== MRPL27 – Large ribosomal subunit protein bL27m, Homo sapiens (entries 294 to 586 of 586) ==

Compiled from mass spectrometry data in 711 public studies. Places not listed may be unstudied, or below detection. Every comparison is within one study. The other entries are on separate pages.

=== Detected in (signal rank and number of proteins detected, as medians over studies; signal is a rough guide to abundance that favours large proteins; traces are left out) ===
HFF-1 cells [no. 2900 of 5400 (3 studies, 2100 to 3700)]
U251 cells [no. 3200 of 6600 (2 studies, 2800 to 3600)]
Huh7 xenograft tumor (Homo sapiens with Mus musculus) [no. 2600 of 4400 (1 study)]
renal proximal tubular epithelial cells [no. 3400 of 7500 (1 study)]
ML-2 cells [no. 3000 of 5800 (1 study)]
KYSE-270 cells [no. 3600 of 8300 (1 study)]
brain [no. 3100 of 6300 (1 study)]
DU145 cells [no. 3100 of 6200 (2 studies, 2900 to 3300)]
renal proximal tubular epithelial cells (Homo sapiens with BK polyomavirus) [no. 3400 of 7500 (1 study)]
EGI-1 cells [no. 3000 of 5800 (1 study)]
SW480 and SW620 cells [no. 2400 of 3700 (1 study)]
breast [no. 3000 of 5900 (1 study)]
Kasumi-1 cells [no. 2900 of 5200 (2 studies, 2000 to 3700)]
MM.1S cells [no. 3000 of 5600 (8 studies, middle half 2600 to 3500)]
HFFF-TERT fibroblasts (Homo sapiens with human cytomegalovirus) [no. 3400 of 7300 (1 study)]
A375 cells [no. 3100 of 6100 (10 studies, middle half 2500 to 3300)]
HepAD38 cells [no. 2700 of 4400 (1 study)]
OPM-2 cells [no. 3600 of 8100 (1 study)]
cardiac endothelial cells [no. 3700 of 8400 (1 study)]
CD34+ hematopoietic stem/progenitor cells [no. 3400 of 7000 (1 study)]
trophectoderm-like cells [no. 3800 of 8600 (1 study)]
cerebral organoids [no. 3300 of 6500 (4 studies, 3200 to 4300)]
liver spheroids [no. 3100 of 5900 (1 study)]
iPSC-derived myoblasts [no. 3100 of 5700 (1 study)]
U-937 cells [no. 2800 of 4800 (4 studies, 1600 to 4100)]
GSC456 glioblastoma stem cells [no. 3400 of 7000 (1 study)]
LS1034 cells [no. 3600 of 7900 (1 study)]
Flp-In T-REx 293 cells [no. 3800 of 8300 (1 study)]
Caco-2 cells [no. 3400 of 6800 (3 studies, 2000 to 4100)]
AMO-1 cells [no. 2600 of 3900 (2 studies, 1800 to 3400)]
D283 Med cells [no. 4000 of 9600 (1 study)]
liver metastasis [no. 3500 of 7000 (1 study)]
HCCLM3 cells [no. 3200 of 5800 (1 study)]
colorectal cancer organoids [no. 3300 of 6300 (2 studies)]
cholangiocytes [no. 3600 of 7500 (1 study)]
AsPC-1 cells [no. 3400 of 6700 (1 study)]
OCI-AML5 cells [no. 3200 of 5900 (1 study)]
SIG-M5 cells [no. 3200 of 5800 (1 study)]
lung tumor [no. 3500 of 6800 (2 studies, 2200 to 4700)]
Jurkat cells [no. 3600 of 7500 (7 studies, 1800 to 5500)]
JeKo-1 cells [no. 3100 of 5500 (1 study)]
DAOY cells [no. 3500 of 7000 (1 study)]
AC16 cells [no. 3400 of 6500 (2 studies, 2400 to 4400)]
MM6 cells [no. 3300 of 5900 (1 study)]
temporal artery [no. 2800 of 4200 (1 study)]
TEX cells [no. 3500 of 6800 (1 study)]
iPSC-derived neurons [no. 3500 of 6800 (6 studies, 2500 to 5500)]
brain microvascular endothelial cells [no. 3100 of 5100 (4 studies, 2400 to 3400)]
lymphoma cell lines [no. 4100 of 9100 (1 study)]
intestinal organoid monolayers (Homo sapiens with microbial community) [no. 3400 of 6300 (1 study)]
HMy2.C1R cells [no. 3800 of 7700 (1 study)]
colon organoids [no. 3700 of 7500 (1 study)]
SKM-1 cells [no. 3300 of 6000 (1 study)]
SU.86.86 cells [no. 3800 of 7900 (1 study)]
Mono-Mac-6 cells [no. 3300 of 6000 (1 study)]
HMC3 cells [no. 3900 of 8100 (2 studies, 3400 to 4400)]
NB4 cells [no. 3300 of 6000 (1 study)]
pluripotent stem cell-derived neurons [no. 2800 of 4100 (1 study)]
A673 cells [no. 3300 of 5900 (2 studies, 2900 to 3800)]
cervical squamous cell carcinoma cells [no. 3500 of 6300 (1 study)]
iPSC-derived astrocytes (Homo sapiens with JC polyomavirus) [no. 3800 of 7600 (1 study)]
exocrine pancreas [no. 3600 of 6700 (1 study)]
1BR3-hTERT cells [no. 3800 of 7400 (1 study)]
bronchial epithelial cells (Homo sapiens with Severe acute respiratory syndrome coronavirus 2) [no. 3200 of 5400 (1 study)]
HCT-15 cells [no. 3200 of 5400 (1 study)]
iPSC-derived endothelial cells [no. 3600 of 6700 (1 study)]
colon mucosa [no. 3100 of 4900 (1 study)]
lung [no. 4300 of 9800 (2 studies, 3700 to 5000)]
pelvis bone marrow [no. 3300 of 5500 (1 study)]
brain organoids (Homo sapiens with Oropouche virus) [no. 3200 of 5200 (1 study)]
glioblastoma cells [no. 3700 of 7200 (3 studies, 2300 to 4100)]
CA1 region of hippocampus [no. 3200 of 5300 (1 study)]
endothelial cells [no. 2900 of 4300 (1 study)]
ME-1 cells [no. 3300 of 5800 (1 study)]
OCI-AML2 cells [no. 3200 of 5200 (2 studies, 2900 to 3500)]
HEL92.1.7 cells [no. 3400 of 5800 (1 study)]
liver sinusoidal endothelial cells [no. 3700 of 6800 (1 study)]
H4 cells [no. 3200 of 5100 (1 study)]
CD8+ CAR-T cells [no. 3500 of 6400 (1 study)]
LS174T cells [no. 3000 of 4700 (2 studies, 2200 to 3900)]
bone marrow mesenchymal stromal cells [no. 3100 of 4800 (2 studies, 2200 to 3900)]
jejunal mucosa [no. 3600 of 6400 (1 study)]
LGG275 astrocytoma cells [no. 3300 of 5300 (1 study)]
embryonic stem cells [no. 3800 of 7100 (6 studies, 1000 to 6300)]
patient-derived tumoroids [no. 3700 of 6600 (1 study)]
skin tumor [no. 3600 of 6500 (1 study)]
HEK293 Flp-In cells [no. 4200 of 8400 (1 study)]
OE33 cells [no. 3400 of 5500 (1 study)]
skull [no. 3300 of 5100 (1 study)]
1321N1 cells [no. 4800 of 11000 (1 study)]
AC16 cells (Homo sapiens with Severe acute respiratory syndrome coronavirus 2) [no. 3000 of 4400 (1 study)]
bone marrow plasma cells [no. 3200 of 4900 (2 studies, 2700 to 3700)]
HAP1 cells [no. 3900 of 7100 (9 studies, middle half 2800 to 4000)]
enteroids [no. 3700 of 6300 (1 study)]
A-498 cells [no. 4000 of 7400 (1 study)]
peripheral blood mononuclear cells [no. 3600 of 5900 (3 studies, 2700 to 3700)]
KG-1a cells [no. 3600 of 6000 (1 study)]
kidney tubular epithelial cells [no. 4500 of 9200 (1 study)]
MelJuSo cells [no. 3800 of 6700 (1 study)]
RS4;11 cells [no. 3600 of 5800 (1 study)]
cultured adipocytes [no. 3600 of 6000 (1 study)]
umbilical vein endothelial cells [no. 3600 of 5900 (3 studies, 3400 to 3800)]
Caco-2 cells (Homo sapiens with Severe acute respiratory syndrome coronavirus 2) [no. 3300 of 4900 (3 studies, 2000 to 3300)]
A549 cells (Homo sapiens with Simian adenovirus Y25 with Severe acute respiratory syndrome coronavirus 2) [no. 3800 of 6400 (1 study)]
colon cancer cells [no. 3700 of 6100 (1 study)]
EOL-1 cells [no. 3600 of 5900 (1 study)]
memory T cells [no. 3500 of 5500 (1 study)]
hTERT RPE-1 cells [no. 4200 of 7800 (2 studies, 4000 to 4400)]
SK-BR-3 cells [no. 3600 of 5600 (3 studies, 2100 to 3900)]
liver [no. 3800 of 6100 (5 studies, 1900 to 4600)]
Capan-2 cells [no. 3400 of 4900 (1 study)]
monocyte-derived macrophages [no. 3700 of 5800 (3 studies, 3400 to 3700)]
tumor pericytes [no. 3600 of 5600 (1 study)]
primary hepatocytes [no. 3600 of 5400 (2 studies, 3300 to 3900)]
Ewing sarcoma xenograft tumors (Homo sapiens with Mus musculus) [no. 3700 of 5600 (1 study)]
HaCaT cells (Homo sapiens with Human alphaherpesvirus 1) [no. 4000 of 6600 (1 study)]
MOLT-4 cells [no. 3900 of 6100 (1 study)]
peripheral blood leukemia cells [no. 3700 of 5700 (2 studies, 3600 to 3900)]
colorectal tumor [no. 4900 of 10000 (1 study)]
UT-7 cells [no. 3800 of 5900 (1 study)]
MOLM-13 cells [no. 3800 of 5800 (3 studies, 1200 to 4200)]
HFFF-TERT fibroblasts (Homo sapiens with Human betaherpesvirus 5) [no. 4400 of 7800 (1 study)]
KM12C cells [no. 4100 of 6800 (1 study)]
UM-UC-3 cells [no. 3600 of 5200 (1 study)]
ovarian tumor [no. 4300 of 7300 (3 studies)]
head and neck squamous cell carcinoma tumor [no. 4800 of 9200 (1 study)]
PL-21 cells [no. 3800 of 5700 (1 study)]
HUVEC-CS cells [no. 3900 of 5900 (1 study)]
NCI-H292 cells [no. 3900 of 6000 (1 study)]
cultured breast cell line [no. 4300 of 6900 (1 study)]
OVCAR-8 cells [no. 4000 of 6000 (1 study)]
iPSC-derived neuronal cells [no. 4600 of 7600 (1 study)]
luminal progenitor cells [no. 4000 of 5800 (1 study)]
prefrontal cortex [no. 4900 of 8500 (1 study)]
RCC4 cells [no. 4200 of 6300 (1 study)]
synovial fibroblasts [no. 4100 of 6000 (1 study)]
HFFF2 cells [no. 4400 of 6700 (1 study)]
THP-1 macrophages (Homo sapiens with Vaccinia virus) [no. 4500 of 7200 (1 study)]
cortical organoids [no. 4200 of 6100 (1 study)]
hepatic stellate cells [no. 4300 of 6400 (1 study)]
white matter [no. 4400 of 6900 (1 study)]
pancreatic neuroendocrine neoplasm [no. 4500 of 7000 (1 study)]
mammary xenograft tumor (Homo sapiens with Mus musculus) [no. 4900 of 8100 (1 study)]
SW1990 cells [no. 4600 of 7000 (1 study)]
fibroblasts (Homo sapiens with human cytomegalovirus) [no. 4400 of 6600 (1 study)]
foreskin fibroblasts [no. 5100 of 8800 (1 study)]
U1 cells (Homo sapiens with Human immunodeficiency virus 1) [no. 4400 of 6400 (1 study)]
mesangial cells [no. 4600 of 6800 (1 study)]
iPSC-derived dopaminergic neurons [no. 5200 of 8800 (1 study)]
organotypic epidermis [no. 4600 of 6700 (1 study)]
HFFF2 cells (Homo sapiens with Human betaherpesvirus 5) [no. 4600 of 6800 (1 study)]
skin organoid epidermis [no. 4800 of 7100 (1 study)]
Ewing sarcoma cells [no. 4900 of 7300 (1 study)]
thoracic aorta [no. 4700 of 6800 (1 study)]
lentoid bodies [no. 5400 of 8700 (1 study)]
hESC-derived organoids [no. 4900 of 7200 (1 study)]
SEM cells [no. 5200 of 8100 (1 study)]
LM2 cells [no. 5000 of 7100 (1 study)]
embryoid bodies [no. 5000 of 7200 (1 study)]
hippocampal graft (Homo sapiens with Mus musculus) [no. 5200 of 7600 (1 study)]
medulloblastoma [no. 5500 of 8200 (1 study)]
medulloblastoma tumor [no. 5500 of 8300 (1 study)]
COR-L24 cells [no. 5700 of 8500 (1 study)]
ARPE-19 cells [no. 5700 of 8300 (1 study)]

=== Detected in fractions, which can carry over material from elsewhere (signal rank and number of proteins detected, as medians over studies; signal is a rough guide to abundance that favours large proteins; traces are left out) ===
SH-SY5Y cells, plasma membrane [no. 39 of 4600 (1 study)]
NLF cells, plasma membrane [no. 91 of 4300 (1 study)]
HEK293T cells, mitoribosomes [no. 56 of 580 (1 study)]
mammary epithelial cells, ribosomes [no. 120 of 880 (1 study)]
U2OS cells, mitochondria-enriched membranes [no. 300 of 3900 (1 study)]
HEK293T cells, mitochondria [no. 300 of 2800 (3 studies, 290 to 640)]
HEK293 cells, polysome fractions 9-10 [no. 340 of 2900 (1 study)]
U2OS cells, mitochondrial membranes [no. 480 of 3600 (1 study)]
HEK293 cells, mitochondria [no. 620 of 5200 (4 studies, 340 to 1700)]
induced pluripotent stem cells, mitochondria-enriched membranes [no. 580 of 3300 (1 study)]
MOLM-13 cells, mitochondria [no. 510 of 2100 (1 study)]
HAP1 cells, mitochondria [no. 590 of 2700 (1 study)]
HCT116 cells, mitochondria [no. 590 of 2700 (1 study)]
K562 cells, mitochondria [no. 650 of 3100 (1 study)]
HEK293F cells, microsomes [no. 740 of 3500 (1 study)]
HEK293 cells, polysome fractions 11-20 [no. 660 of 2300 (1 study)]
MDA-MB-231 cells, membranes [no. 940 of 4300 (1 study)]
fibroblasts, mitochondria-enriched membranes [no. 800 of 3100 (1 study)]
umbilical vein endothelial cells, mitochondria [no. 870 of 2900 (1 study)]
IMR-90 cells, insoluble fraction [no. 2100 of 7300 (1 study)]

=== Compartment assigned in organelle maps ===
mitochondrion [U2OS cells, Flp-In 293 cells, MRC-5 cells, HFFF2 cells, fibroblasts, liver, HEK293 cells, SGBS adipocytes, THP-1 cells, iNeurons, iPSC-CMs, A549 cells]

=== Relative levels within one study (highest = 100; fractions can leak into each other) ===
HL-60 cells 100, PLB-985 cells 68, SD-1 cells 55, ML-2 cells 50, down to PL-21 cells 26
SK-MEL-3 cells 100, SK-MEL-1 cells 98, SH-4 cells 97, G-361 cells 95, down to RPMI-7951 cells 36
TT cells 100, KYSE-270 cells 79, SU.86.86 cells 74, COR-L24 cells 22
CAL-33 cells 100, HEK293T cells 92, SK-N-AS cells 60, Jurkat cells 36
HepG2 cells 100, HuH-1 cells 76, HuH-6 cells 63, HLE cells 58, down to SNU-387 cells 39
Panc 10.05 cells 100, AsPC-1 cells 80, MIA PaCa-2 cells 47, SW1990 cells 34, down to PANC-1 cells 30
HepG2 cells 100, HuH-1 cells 76, Huh-6 cells 63, HLE cells 58, down to PH5CM-LTb1 cells 22
fractions of MDA-MB-231 cells: motile vesicles 100, blebbisomes 57, large extracellular vesicles 33, small extracellular vesicles 2

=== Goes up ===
22Rv1 prostate cancer cells vs benign RWPE-1 cells, both in MEM — human 22Rv1 prostate cancer cells vs human RWPE-1 benign prostate epithelial cells — 1.6-fold (n=3)
dBET6-resistant vs parental — human A1847 ovarian cancer cells — 1.8-fold (n=4)
thalidomide-degrader-resistant vs parental — human A1847 ovarian cancer cells — 1.6-fold (n=4)
vemurafenib (24 h) vs untreated — human A375 melanoma cells — 1.9-fold (n=3)
60 days of differentiation vs undifferentiated stem cells — human neocortex-derived neuroepithelial stem cell cultures — 1.6-fold (n=3)
90 days of differentiation vs undifferentiated stem cells — human neocortex-derived neuroepithelial stem cell cultures — 1.6-fold (n=3)
rosiglitazone vs solvent control — adipocytes differentiated in culture from stromal vascular fraction cells of human subcutaneous adipose tissue — 3.1-fold (n=7)
BRG1 knockout after 8 months vs early time point — human HCT116 colorectal cancer cells — 1.5-fold (n=2)
MFN2-FLAG re-expression vs MFN2 knockout — human HEK293 cells — 1.6-fold (n=5)
MG132 vs DMSO in cysteine-free medium — human HEK293T cells — 2.3-fold (n=4)
narciclasine (24 h) vs DMSO — human HMC3 microglial cells — 1.8-fold (n=3)
Torin2 (24 h) vs DMSO — human HMC3 microglial cells — 1.7-fold (n=3)
Ngn2-induced neurons (18 days) vs hiPSCs — human hiPSC-derived Ngn2-induced neurons vs human hiPSCs — 2.3-fold (n=2)
ATG12 knockout vs wild type — day-12 induced neurons derived from human H9 embryonic stem cells — 1.4-fold (n=3)
day 5 vs day 3 of doxycycline-induced NGN3 differentiation — human NGN3-inducible iPSC-derived neurons (NGN3m line) differentiated in culture — 1.7-fold (n=3)
day 13 of differentiation vs day 0 iPSCs — human Ff-I01 iPSCs differentiated into hepatocyte-like cells in 2D culture — 1.7-fold (n=3)
day 17 of differentiation vs day 0 iPSCs — human Ff-I01 iPSCs differentiated into hepatocyte-like cells in 2D culture — 2.7-fold (n=2)
day 21 of differentiation vs day 0 iPSCs — human Ff-I01 iPSCs differentiated into hepatocyte-like cells in 2D culture — 1.9-fold (n=3)
imatinib-resistant ImR vs parental K562, both drug-free — human K562 chronic myeloid leukemia cells and their imatinib-resistant derivative ImR — 1.4-fold (n=4)
differentiation day 3 (72 h) vs proliferating myoblasts (day -1) — immortalized human KM155C25 skeletal muscle satellite cells — 1.3-fold (n=3)
differentiation day 4 (96 h) vs proliferating myoblasts (day -1) — immortalized human KM155C25 skeletal muscle satellite cells — 1.4-fold (n=3)
hepatocellular carcinoma tumor vs adjacent non-tumor tissue — liver tissue from patients with hepatocellular carcinoma — 3.6-fold (n=124)
hepatocellular carcinoma tumor vs adjacent non-tumorous liver — immune cell-depleted cell pellets (tumor, hepatocyte and stromal cells) from liver tissue of patients with hepatocellular carcinoma — 2.5-fold (n=29)
MALAT1 knockdown vs negative control — human LM3 hepatocellular carcinoma cells — 2.5-fold (n=3)
apalutamide-resistant vs parental — human LNCaP prostate cancer cells grown as 3D organoids in matrix — quantified only in Apalutamide-resistant 3D (n=4)
LNCaP prostate cancer cells vs benign RWPE-1 cells, both in MEM — human LNCaP prostate cancer cells vs human RWPE-1 benign prostate epithelial cells — 1.8-fold (n=3)
formalin-fixed paraffin-embedded vs fresh frozen preservation — WHO grade I meningioma tumour tissue from patients — 3.4-fold (n=8)
E14 (1 µM, 18 h) vs DMSO — human MM.1S multiple myeloma cells — 1.6-fold (n=4)
IGF1 supplementation vs none, day 8 of differentiation — primary human myotubes differentiated in culture from skeletal muscle myoblasts in serum-free medium — 1.5-fold (n=4)
day 59 duct-like organoids vs day 13 pancreatic progenitors — pancreatic cells differentiated in vitro from human embryonic stem cell line HUES8 — 1.5-fold (n=3)
FT671 vs DMSO, undifferentiated — human SH-SY5Y neuroblastoma cells — 1.7-fold (n=3)
MVA infection (12 h) vs mock-infected (12 h) — PMA-differentiated human THP-1 macrophages — 1.4-fold (n=2)
MVA infection with cytosine arabinoside (12 h) vs mock-infected (12 h) — PMA-differentiated human THP-1 macrophages — 1.4-fold (n=2)

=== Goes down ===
LPS (24 h) vs untreated — differentiated polarized monolayers of human ARPE-19 cells — 2.4-fold (n=3)
osteogenic induction for 14 days vs growth medium (day 0), mock control cells — human ASC/TERT1 adipose-derived mesenchymal stem cells carrying an empty vector — 2.7-fold (n=3)
SARS-CoV-2 infection vs mock, both vehicle-treated — primary normal human bronchial epithelial cells (NHBE) grown in culture — 1.7-fold (n=6)
RS-35d (20 µM, 24 h) vs DMSO vehicle — human BxPC-3 pancreatic ductal adenocarcinoma cells — 3.6-fold (n=3)
IMT1 (48 h) vs untreated — cultured human cancer cells — 2.4-fold (n=5)
IMT1 (96 h) vs untreated — cultured human cancer cells — 2.6-fold (n=5)
hESC-macrophage engraftment vs no macrophages, day 3 — engineered cardiac microtissues from human embryonic stem cell-derived cardiomyocytes and fibroblasts — 1.7-fold (n=7)
hESC-macrophage engraftment vs no macrophages, day 14 — engineered cardiac microtissues from human embryonic stem cell-derived cardiomyocytes and fibroblasts — 2.2-fold (n=9)
day 70 vs day 0 of differentiation — human cerebral organoids derived from stem cells — 1.5-fold (n=4)
day 120 vs day 0 of differentiation — human cerebral organoids derived from stem cells — 1.6-fold (n=4)
cortical organoids (IDMA medium) vs undifferentiated iPSCs — 10-week cortical organoids differentiated from human induced pluripotent stem cells vs human induced pluripotent stem cells (UCLiOO017-A-1 line) — 2.1-fold (n=3)
GC7 vs untreated — human DU145 prostate cancer cells — quantified only in DU145 control (n=3)
neoplastic parenchyma vs histologically healthy acinar parenchyma — microdissected parenchymal regions of pancreas from pancreatic ductal adenocarcinoma patients — 2.1-fold (n=9)
5 µM FRB44 vs untreated — patient-derived GNS166 glioma stem cells cultured as adherent neural stem cell cultures — 1.7-fold (n=4)
FLAG-UPF3A overexpression vs wild type — human HEK293 cells — quantified only in wild type (n=4)
Orf9b expression vs mock, in TOM70 knockdown cells — human HEK293 cells grown on glucose medium — quantified only in TOM70 KD mock (n=4)
GTPBP8 knockout vs wild type — mitochondria isolated from human HEK293 cells — 2.7-fold (n=3)
MFN2 knockout vs wild type — human HEK293 cells — 1.9-fold (n=5)
COX6B1 knockout vs wild type — human HEK293 cells — 2.6-fold (n=3)
ATP5F1B knockout vs wild type — human HEK293 cells — 2.5-fold (n=3)
doxycycline-induced AFG3L2 E408Q vs uninduced (DMSO) — human HEK cells with inducible His-tagged AFG3L2 — 1.8-fold (n=5)
doxycycline-induced SPG7 E409Q vs uninduced (DMSO) — human HEK cells with inducible His-tagged SPG7 — 2.5-fold (n=5)
chronic heat stress 39 °C for 4 days vs 37 °C, Hsp90α knockout — human HEK293T cells — 2-fold (n=3)
chronic heat stress 39 °C for 4 days vs 37 °C, Hsp90β knockout — human HEK293T cells — 1.6-fold (n=3)
DMAC1 knockout vs wild type — human HEK293T cells — 1.5-fold (n=3)
day 12 of hepatogenic differentiation vs day 0 undifferentiated — human induced pluripotent stem cells undergoing hepatogenic differentiation — 2.2-fold (n=4)
day 12 of HC3X differentiation vs day 0 undifferentiated — human induced pluripotent stem cells undergoing hepatogenic differentiation — 2.1-fold (n=4)
HNF4A DNA-binding domain deletion vs wild type, at day 16 — immature hepatocytes (day 16 of differentiation) derived from human embryonic stem cells — 1.7-fold (n=4)
hydrogen peroxide (2 h, lysed 24 h later) vs untreated — proliferative early-passage human IMR90 lung fibroblasts — 1.7-fold (n=3)
iPSC-derived endothelial cells (day 21) vs undifferentiated iPSCs — human iPSC-derived endothelial cells vs human induced pluripotent stem cells — 2.1-fold (n=3)
day 14 of neuronal differentiation vs undifferentiated iPSCs — human KOLF2.1J iPSCs differentiated into neurons in culture — 1.5-fold (n=5)
day 21 of neuronal differentiation vs undifferentiated iPSCs — human KOLF2.1J iPSCs differentiated into neurons in culture — 1.6-fold (n=5)
apical-out suspension culture vs Matrigel culture, both in differentiation medium for 6 days — human jejunal enteroids derived from adult stem cells — 2.8-fold (n=4)
lymphocyte-rich hepatocellular carcinoma vs adjacent normal tissue — formalin-fixed paraffin-embedded liver tissue from patients with hepatocellular carcinoma — 3.4-fold (n=13)
GC7 vs untreated — human LNCaP prostate cancer cells — 3.8-fold (n=3)
TR-57 (150 nM, 48 h) vs DMSO vehicle — human MDA-MB-231 triple-negative breast cancer cells — 2.8-fold (n=11)
CDS2 knockout vs control sgRNA — human NCI-H2030 lung cancer cells — 1.5-fold (n=4)
STAU1 knockdown vs control — human RD embryonal rhabdomyosarcoma cells — 2-fold (n=3)
10 µM TBBPA vs DMSO (8 days) — in vitro differentiated human SGBS adipocytes — 2.8-fold (n=4)
hypoxia vs normoxia, both at pH 7.4 — human SW1222 colorectal cancer cells — 1.7-fold (n=3)
oxaliplatin vs untreated, both with OGT knockdown — human SW620 colorectal cancer cells — 4.8-fold (n=3)
1 µM L41 (72 h) vs untreated — human U251 glioblastoma cells — 1.8-fold (n=3)
10 µM L41 (72 h) vs untreated — human U251 glioblastoma cells — 1.6-fold (n=3)

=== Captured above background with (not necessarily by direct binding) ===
BirA*-ARGLU1 pull-down vs BirA* alone, both vehicle-treated — BioID streptavidin pull-downs of BirA*-ARGLU1 from human Flp-In T-REx 293 cells vs streptavidin pull-downs of BirA* control from human Flp-In T-REx 293 cells — quantified only in ARGLU1 vehicle (n=2)
MTS-APEX2 labelling pull-down vs negative control — streptavidin pull-downs of biotin-labelled proteins from human HEK293 cells expressing mitochondrial matrix-targeted APEX2 — quantified only in MTS-APEX2 (n=3)
H1.2 pull-down vs empty beads — Strep-Tactin pull-downs from human HEK293T cell lysate — 65-fold (n=3)
H1.2 pull-down vs beads only — Strep-tag pull-downs from human HEK293T cell lysate with recombinant H1.2 bait vs Strep-tag pull-downs from human HEK293T cell lysate with no bait protein — 190-fold (n=3)
full-length HA-NS1 (PR8, S103/I106, G184) pull-down vs untransfected control — anti-HA pull-downs from human HEK293T cells — quantified only in NS1 R/SI/G (n=4)
Flag-YTHDC1 pull-down vs empty vector pull-down — anti-FLAG pull-downs from human HEK293T cells — 8.1-fold (n=3)
HA-tagged IGF2BP2 pull-down vs empty-vector control pull-down, mock-infected — anti-HA pull-downs from human Huh7.5 hepatoma cells — quantified only in IGF2BP2 mock (n=5)
HA-tagged IGF2BP2 pull-down vs empty-vector control pull-down, Zika virus-infected — anti-HA pull-downs from human Huh7.5 hepatoma cells — quantified only in IGF2BP2 ZIKV (n=5)
HOTAIR probe pull-down vs LacZ probe pull-down — ChIRP pull-downs with HOTAIR probes from UV-crosslinked human MCF7 cells vs ChIRP pull-downs with LacZ control probes from UV-crosslinked human MCF7 cells — quantified only in HOTAIR (n=3)
ERα pull-down vs IgG, both DMSO-treated — RIME pull-downs from human MCF-7 cells — quantified only in ER DMSO (n=4)
ERα pull-down vs IgG, both dTRIM24-treated — RIME pull-downs from human MCF-7 cells — quantified only in ER dTRIM24 (n=4)
SRSF7-GFP pull-down vs GFP alone, both with DMSO-free untreated cells — anti-GFP pull-downs from human MDA-MB-231 cells expressing SRSF7-GFP vs anti-GFP pull-downs from human MDA-MB-231 cells expressing GFP — 4.4-fold (n=4)
5' cap ssRNA vs 5' hydroxyl ssRNA — nucleic acid affinity pull-downs from lysates of human THP-1 cells — 2.2-fold (n=3)

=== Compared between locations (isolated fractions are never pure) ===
blood outgrowth endothelial cells vs umbilical vein endothelial cells, both untreated — Homo sapiens — 1.7-fold higher (n=3)
membrane/organelle fraction vs cytosol, resting cells — Homo sapiens CD4+ T cells — 2.1-fold higher (n=3)
cultured fibroblasts vs cultured keratinocytes — Homo sapiens — 1.9-fold lower (n=5)
HCT116 vs HCT15 cells, both with BSA vehicle — Homo sapiens — 1.8-fold higher (n=6)
nuclear fraction vs cytoplasmic fraction — Homo sapiens HEK293F cells — 2.8-fold higher (n=4)
HepG2 cells vs PH5CH hepatocytes — Homo sapiens — 2-fold higher (n=3)
HUVECs vs iPSCs — Homo sapiens — 2.1-fold lower (n=3)
MoVes vs small EVs — extracellular vesicles from human MDA-MB-231 breast cancer cells — 46-fold higher (n=3)
nucleus vs cytosol — human neural stem cells — 1.7-fold lower (n=4)
PC3 vs 22RV1 cells, both vehicle controls in full medium — Homo sapiens — 2.4-fold lower (n=2)
skull vs vertebra — Homo sapiens — 1.6-fold higher (n=15)